Danio rerio xrcc4, DNA repair protein XRCC4

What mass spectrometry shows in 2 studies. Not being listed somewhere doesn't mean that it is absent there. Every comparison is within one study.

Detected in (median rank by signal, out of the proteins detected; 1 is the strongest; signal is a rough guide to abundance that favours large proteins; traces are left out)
PAC2 cells — no. 2500 of 6400 (1 study)
sperm — no. 2500 of 4700 (1 study)

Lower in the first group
zebrafish PAC2 embryonic cell line cultured cells; day 28 (late stationary phase) vs day 4 (early exponential phase): 2.1-fold (n=3)
zebrafish PAC2 embryonic cell line cultured cells; day 18 (early stationary phase) vs day 7 (mid-exponential phase): 2.1-fold (n=3)